**GALK1 – Galactokinase 1, Felis catus**

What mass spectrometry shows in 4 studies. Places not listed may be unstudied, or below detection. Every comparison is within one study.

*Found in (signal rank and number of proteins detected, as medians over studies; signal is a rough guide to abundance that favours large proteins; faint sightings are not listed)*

- oocytes; rank 640 of 3200 (1 study)
- blood serum; rank 670 of 1600 (1 study)
- renal cortex; rank 1100 of 2600 (1 study)
- renal medulla; rank 1200 of 2400 (1 study)
- connective tissue; rank 1200 of 1800 (1 study)